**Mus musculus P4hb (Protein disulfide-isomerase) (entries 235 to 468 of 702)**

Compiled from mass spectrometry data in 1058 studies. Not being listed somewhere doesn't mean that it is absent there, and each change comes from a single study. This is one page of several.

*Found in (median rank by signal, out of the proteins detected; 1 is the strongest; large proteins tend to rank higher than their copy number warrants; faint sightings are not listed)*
- cortical cultures [rank 120 of 2700 (2 studies, 74 to 160)]
- AML12 cells [rank 140 of 4100 (3 studies, 43 to 170)]
- T cells [rank 160 of 5100 (4 studies, 81 to 210)]
- intestinal villus [rank 74 of 1000 (1 study)]
- 4-cell embryo [rank 97 of 1700 (4 studies, 62 to 110)]
- immortalized macrophages [rank 140 of 3400 (2 studies, 55 to 220)]
- activated B cells [rank 210 of 7800 (2 studies, 150 to 280)]
- spleen B cells [rank 190 of 5900 (2 studies, 170 to 200)]
- γδT17 cells [rank 190 of 6100 (1 study)]
- Hepa 1-6 cells [rank 190 of 6100 (2 studies, 100 to 280)]
- neural progenitor cells [rank 120 of 2400 (3 studies, 50 to 190)]
- aorta [rank 130 of 2800 (6 studies, 100 to 210)]
- muscle [rank 120 of 2200 (2 studies, 93 to 140)]
- hippocampal neurons [rank 220 of 7300 (2 studies, 130 to 300)]
- small cell lung cancer cells [rank 190 of 5700 (1 study)]
- blastocyst [rank 160 of 4200 (5 studies, 130 to 250)]
- preMegE bone marrow progenitors [rank 160 of 4200 (1 study)]
- intestinal dendritic cells [rank 61 of 580 (1 study)]
- T-cell blasts [rank 160 of 4100 (1 study)]
- kidney glomerulus [rank 240 of 8800 (1 study)]
- PMJ2-R cells [rank 50 of 370 (1 study)]
- tear fluid [rank 94 of 1300 (2 studies, 66 to 120)]
- immortalized bone marrow-derived macrophages [rank 180 of 4400 (5 studies, 33 to 200)]
- preCFU-E bone marrow progenitors [rank 180 of 4400 (1 study)]
- CD4+ T cells [rank 210 of 6100 (9 studies, middle half 140 to 320)]
- afferent mesenteric lymph [rank 50 of 330 (1 study)]
- flexor digitorum brevis muscle [rank 110 of 1700 (1 study)]
- forebrain excitatory neurons [rank 190 of 4700 (1 study)]
- cochlea [rank 100 of 1300 (1 study)]
- thymus [rank 260 of 7800 (3 studies, 120 to 320)]
- bone marrow pro/pre-B cells [rank 190 of 4200 (1 study)]
- neuroblastoma tumor [rank 270 of 8200 (2 studies, 230 to 310)]
- cultured hippocampal neurons [rank 200 of 4400 (1 study)]
- glomerulus [rank 200 of 4200 (5 studies, 67 to 310)]
- induced regulatory T cells [rank 190 of 3800 (1 study)]
- 8-cell embryo [rank 130 of 1900 (4 studies, 130 to 170)]
- tendon [rank 150 of 2300 (3 studies, 100 to 150)]
- aortic root [rank 150 of 2400 (1 study)]
- microglia [rank 240 of 5600 (10 studies, middle half 120 to 270)]
- thoracic aorta [rank 210 of 4400 (2 studies, 110 to 320)]
- CD8+ T cells [rank 260 of 6500 (15 studies, middle half 100 to 340)]
- subcutaneous adipose tissue [rank 260 of 6200 (2 studies, 240 to 280)]
- pluripotent stem cells [rank 280 of 7000 (1 study)]
- embryonic cerebral cortex [rank 260 of 6200 (2 studies, 210 to 310)]
- saliva [rank 170 of 2700 (1 study)]
- sciatic nerve [rank 250 of 5500 (6 studies, 61 to 470)]
- mammary tumor cells [rank 180 of 2800 (2 studies, 59 to 290)]
- cortical neurons [rank 240 of 4900 (9 studies, middle half 140 to 300)]
- activated T cells [rank 160 of 2300 (1 study)]
- intestinal crypts [rank 210 of 3800 (2 studies, 84 to 340)]
- suprachiasmatic nucleus [rank 140 of 1500 (1 study)]
- naive CD8+ T cells [rank 240 of 4700 (2 studies, 220 to 270)]
- muscle stem cells [rank 280 of 5900 (2 studies, 220 to 330)]
- pre-B cells [rank 200 of 3000 (2 studies, 180 to 210)]
- forebrain [rank 250 of 4700 (2 studies, 78 to 420)]
- skeletal muscle endothelial cells [rank 110 of 810 (1 study)]
- CGR8 cells [rank 290 of 6000 (1 study)]
- synovial fluid [rank 170 of 2000 (1 study)]
- ventral tegmental area [rank 220 of 3200 (1 study)]
- circle of Willis [rank 240 of 4000 (1 study)]
- efferent mesenteric lymph [rank 72 of 350 (1 study)]
- skeletal muscle [rank 210 of 2800 (17 studies, middle half 140 to 340)]
- Pfa1 embryonic fibroblasts [rank 180 of 1900 (1 study)]
- bronchoalveolar lavage fluid [rank 130 of 1100 (3 studies, 100 to 340)]
- quadriceps muscle [rank 230 of 3100 (3 studies, 230 to 290)]
- neural retina [rank 330 of 6200 (2 studies, 89 to 580)]
- morula [rank 220 of 2400 (4 studies, 170 to 250)]
- muscle-tendon junction [rank 260 of 3400 (1 study)]
- middle cerebral artery [rank 140 of 1100 (1 study)]
- extensor digitorum longus muscle [rank 260 of 3400 (2 studies, 130 to 390)]
- small mesenteric artery [rank 150 of 1100 (1 study)]
- cornea (Mus musculus with Homo sapiens) [rank 130 of 830 (1 study)]
- mixed forebrain culture [rank 270 of 3300 (1 study)]
- heart endothelial cells [rank 130 of 820 (1 study)]
- dendritic cells [rank 110 of 560 (1 study)]
- soleus muscle [rank 280 of 3500 (8 studies, middle half 180 to 400)]
- aortic arch [rank 200 of 1700 (3 studies, 63 to 470)]
- feces (microbial community with Mus musculus) [rank 130 of 750 (1 study)]
- Purkinje cells [rank 250 of 2600 (1 study)]
- myeloid-derived suppressor cells [rank 90 of 340 (1 study)]
- embryonic heart ventricle [rank 110 of 500 (1 study)]
- blood myeloid cells [rank 380 of 6000 (1 study)]
- retina [rank 270 of 3000 (16 studies, middle half 140 to 340)]
- inhibitory forebrain neurons [rank 310 of 3800 (1 study)]
- J774A.1 macrophages [rank 51 of 98 (1 study)]
- spleen T cells [rank 300 of 3300 (1 study)]
- cornea [rank 170 of 1000 (2 studies, 130 to 200)]
- gastrocnemius muscle [rank 250 of 2300 (8 studies, middle half 220 to 320)]
- lung adenocarcinoma cells [rank 410 of 5500 (1 study)]
- prefrontal cortex [rank 410 of 5600 (4 studies, 320 to 930)]
- left ventricle [rank 380 of 4600 (7 studies, 150 to 810)]
- adipose tissue [rank 450 of 6500 (1 study)]
- triceps brachii muscle [rank 260 of 2000 (1 study)]
- bone marrow stromal cells [rank 170 of 800 (1 study)]
- urinary catheter (Mus musculus with Enterococcus faecalis) [rank 71 of 140 (1 study)]
- heart infarct border zone [rank 340 of 2900 (1 study)]
- naive CD4+ T cells [rank 370 of 3500 (4 studies, 180 to 720)]
- thalamus [rank 450 of 5200 (2 studies, 360 to 550)]
- amniotic fluid [rank 150 of 530 (1 study)]
- heart [rank 380 of 3200 (37 studies, middle half 300 to 500)]
- tibialis anterior muscle [rank 300 of 1900 (4 studies, 220 to 380)]
- striatum [rank 470 of 4700 (11 studies, middle half 450 to 660)]
- heart left ventricle [rank 360 of 2500 (8 studies, middle half 250 to 400)]
- skeletal muscle fibers [rank 290 of 1700 (2 studies, 170 to 410)]
- brainstem [rank 520 of 5000 (2 studies, 270 to 770)]
- brain [rank 500 of 4400 (45 studies, middle half 310 to 660)]
- hippocampal slice culture [rank 320 of 1800 (1 study)]
- spinal cord [rank 440 of 3300 (6 studies, 270 to 570)]
- pancreatic ductal adenocarcinoma xenograft (Homo sapiens with Mus musculus) [rank 410 of 2800 (1 study)]
- cecal submucosal edema [rank 350 of 2100 (1 study)]
- right ventricle [rank 540 of 4800 (4 studies, 260 to 790)]
- J774A.1 cells (Mus musculus with Mycobacterium smegmatis) [rank 170 of 430 (1 study)]
- cerebellum [rank 480 of 3500 (12 studies, middle half 400 to 520)]
- intestinal smooth muscle [rank 250 of 960 (1 study)]
- brown adipose tissue [rank 510 of 3800 (12 studies, middle half 310 to 700)]
- marginal zone B cells [rank 580 of 4900 (1 study)]
- splenic marginal zone B cells [rank 580 of 4900 (1 study)]
- primary neurons [rank 590 of 5000 (2 studies, 320 to 870)]
- splenic CD4+ T cells [rank 350 of 1700 (1 study)]
- cerebral cortex [rank 570 of 4400 (16 studies, middle half 460 to 670)]
- cone photoreceptors [rank 290 of 1100 (1 study)]
- mammary xenograft tumor (Homo sapiens with Mus musculus) [rank 790 of 8100 (1 study)]
- hippocampus [rank 570 of 4100 (48 studies, middle half 400 to 740)]
- frontal cortex [rank 580 of 4200 (3 studies, 550 to 690)]
- medial prefrontal cortex [rank 450 of 2400 (1 study)]
- cardiomyocytes [rank 360 of 1600 (4 studies, 290 to 590)]
- olfactory bulb [rank 560 of 3600 (3 studies, 270 to 750)]
- hypothalamus [rank 610 of 3900 (9 studies, middle half 480 to 770)]
- peripheral nerve [rank 530 of 2900 (1 study)]
- cortex [rank 590 of 3400 (4 studies, 360 to 980)]
- somatosensory cortex [rank 160 of 250 (1 study)]
- urine [rank 260 of 610 (3 studies, 190 to 290)]
- corpus callosum [rank 740 of 5100 (2 studies, 680 to 800)]
- ventral mesencephalon [rank 400 of 1500 (1 study)]
- right atrium [rank 790 of 5500 (2 studies, 140 to 1400)]
- ascites [rank 420 of 1500 (2 studies, 390 to 450)]
- rod photoreceptors [rank 360 of 1100 (1 study)]
- activated CD4+ T cells [rank 770 of 4600 (2 studies, 630 to 910)]
- dentate gyrus granule cell layer [rank 710 of 3700 (1 study)]
- left atrium [rank 840 of 5300 (2 studies, 150 to 1500)]
- hippocampal CA pyramidal cell layer [rank 710 of 3800 (1 study)]
- midbrain [rank 860 of 5100 (1 study)]
- reticulocytes [rank 550 of 2000 (1 study)]
- medial forebrain bundle [rank 490 of 1500 (1 study)]
- motor cortex [rank 600 of 2100 (1 study)]
- blood plasma [rank 420 of 960 (7 studies, 46 to 650)]
- caudate putamen [rank 530 of 1500 (1 study)]
- cerebrospinal fluid [rank 520 of 1100 (7 studies, 360 to 660)]
- nucleus accumbens [rank 650 of 1700 (4 studies, 420 to 850)]
- blood serum [rank 580 of 840 (3 studies, 110 to 650)]
- dentate gyrus [rank 1200 of 3800 (2 studies, 750 to 1700)]
- cecal contents (microbial community with Mus musculus) [rank 1000 of 1800 (1 study)]
- lens fiber cells [rank 1400 of 2300 (1 study)]
- hippocampal graft (Homo sapiens with Mus musculus) [rank 3000 of 7600 (1 study)]

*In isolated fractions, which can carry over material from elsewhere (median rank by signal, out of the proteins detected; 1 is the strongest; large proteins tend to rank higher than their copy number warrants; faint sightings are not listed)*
- bone marrow, membranes [rank 9 of 8500 (1 study)]
- primary hepatocytes, insoluble fraction [rank 5 of 2200 (1 study)]
- small intestinal epithelial cells, membranes [rank 10 of 6400 (1 study)]
- hepatic stellate cells, membranes [rank 8 of 3900 (1 study)]
- mesothelial cells, membranes [rank 11 of 6000 (1 study)]
- embryonic fibroblasts, membranes [rank 10 of 3700 (1 study)]
- placenta, extracellular vesicles [rank 6 of 1200 (1 study)]
- primary hepatocytes, culture medium [rank 11 of 2900 (1 study)]
- pancreas, soluble fraction [rank 14 of 4000 (1 study)]
- primary myoblasts, cytoplasm [rank 15 of 3800 (1 study)]
- dental epithelium, nucleus [rank 12 of 2000 (1 study)]
- hepatic stellate cells, cytosol [rank 17 of 3100 (1 study)]
- dental epithelium, cytoplasm [rank 9 of 790 (1 study)]
- J774 macrophages, light membranes [rank 20 of 3100 (1 study)]
- splenic dendritic cells, intracellular compartment [rank 14 of 1500 (1 study)]
- bone marrow-derived dendritic cells, phagosomes [rank 18 of 2300 (1 study)]
- lung, extracellular vesicles [rank 20 of 2600 (1 study)]
- pancreas, peptide fraction (molecular weight cut-off filtrate) [rank 9 of 510 (1 study)]
- intestinal organoids, mitochondria [rank 25 of 2700 (1 study)]
- RAW264.7 cells, extracellular vesicles [rank 15 of 930 (1 study)]
- adipocytes, extracellular vesicles [rank 22 of 1800 (1 study)]
- embryonic fibroblasts, chromatin gradient fraction 5 [rank 14 of 570 (1 study)]
- liver, cytoplasm [rank 48 of 6600 (1 study)]
- small intestinal epithelial cells, cytosol [rank 44 of 4900 (1 study)]
- brain microvessels, microvascular fragments [rank 63 of 9100 (1 study)]
- C2C12 cells, cytoplasm [rank 64 of 6900 (1 study)]
- liver, post-nuclear supernatant [rank 48 of 3800 (1 study)]
- embryonic fibroblasts, chromatin gradient fraction 4 [rank 34 of 1900 (1 study)]
- bone marrow c-Kit+ cells, culture medium [rank 27 of 1000 (1 study)]
- liver, mitochondria [rank 34 of 1600 (9 studies, middle half 17 to 38)]
- 3T3-J2 fibroblasts, culture medium [rank 32 of 1100 (1 study)]
- SCLC cells, extracellular vesicles [rank 51 of 2300 (1 study)]
- embryonic stem cells, cytosol [rank 63 of 3300 (1 study)]
- Renca cells, extracellular vesicles [rank 33 of 840 (1 study)]
- liver, nucleus [rank 60 of 2800 (1 study)]
- liver, nuclear extract [rank 92 of 6500 (1 study)]
- bone marrow-derived macrophages, phagosomes [rank 53 of 2100 (1 study)]
- liver, membranes [rank 70 of 3500 (1 study)]
- 8661 pancreatic cancer cells, culture medium [rank 61 of 2600 (1 study)]
- liver, ribosomes [rank 20 of 280 (1 study)]
- 9091 pancreatic cancer cells, culture medium [rank 65 of 2700 (1 study)]
- lung, nuclear extract [rank 130 of 7400 (1 study)]
- mesothelial cells, cytosol [rank 100 of 4200 (1 study)]
- lung, soluble fraction [rank 69 of 1900 (1 study)]
- dermal fibroblasts, culture medium [rank 54 of 1200 (2 studies, 28 to 81)]
- MIN6 cells, culture medium [rank 53 of 1100 (1 study)]
- Matrigel, extracellular matrix [rank 35 of 460 (1 study)]
- GT1-7 cells, mitochondria [rank 97 of 3400 (1 study)]
- kidney, extracted fraction [rank 83 of 2300 (1 study)]
- brain endothelial cells, culture medium [rank 81 of 2000 (1 study)]
- bone marrow-derived macrophages, culture medium [rank 63 of 1200 (1 study)]
- triceps brachii muscle, soluble fraction [rank 50 of 720 (1 study)]
- lung, insoluble fraction [rank 86 of 2000 (1 study)]
- gastrocnemius muscle, soluble fraction [rank 130 of 4300 (1 study)]
- GT1-7 cells, light organelle pellet [rank 120 of 3500 (1 study)]
- kidney, integral membranes [rank 86 of 1700 (1 study)]
- iKras PDAC cells, RNA-bound proteins (OOPS interface) [rank 96 of 2200 (1 study)]
- MC3T3-E1 osteoblasts, extracellular vesicles [rank 53 of 650 (1 study)]
- Engelbreth-Holm-Swarm sarcoma, extracellular matrix [rank 85 of 1600 (1 study)]
- tail tendon, soluble fraction [rank 110 of 2600 (1 study)]
- kidney, nuclear extract [rank 180 of 7200 (1 study)]
- gonadal white adipocytes, culture medium [rank 180 of 6900 (1 study)]
- embryonic fibroblasts, culture medium [rank 110 of 2300 (2 studies)]
- MH-S cells, extracellular vesicles [rank 160 of 4300 (1 study)]
- astrocytes, culture medium [rank 140 of 3400 (1 study)]
- pancreatic cancer cells, culture medium [rank 130 of 2800 (1 study)]
- Tm1 cells, culture medium [rank 74 of 940 (1 study)]
- iKras PDAC cells, OOPS organic phase [rank 130 of 2600 (1 study)]
- bronchoalveolar lavage fluid, extracellular vesicles [rank 45 of 330 (1 study)]
- embryonic fibroblasts, cytoplasm [rank 110 of 2000 (1 study)]
- embryonic fibroblasts, chromatin gradient fraction 3 [rank 79 of 990 (1 study)]
- Melan-a cells, culture medium [rank 74 of 850 (1 study)]
- bone marrow neutrophils, neutrophil extracellular traps (Mus musculus with SFTS virus) [rank 160 of 4200 (1 study)]
- brain, synaptic vesicles [rank 150 of 3100 (1 study)]
- urinary bladder, integral membranes [rank 110 of 1800 (1 study)]
- RAW264.7 cells, phagosomes [rank 140 of 2800 (1 study)]
- testis, 80S ribosomes [rank 100 of 1400 (1 study)]
- Neuro-2a cells, soluble fraction [rank 98 of 1300 (1 study)]
- retina photoreceptor segments, photoreceptor segments [rank 160 of 3000 (1 study)]
- cortical cultures, culture medium (Mus musculus with Human alphaherpesvirus 1) [rank 150 of 2600 (1 study)]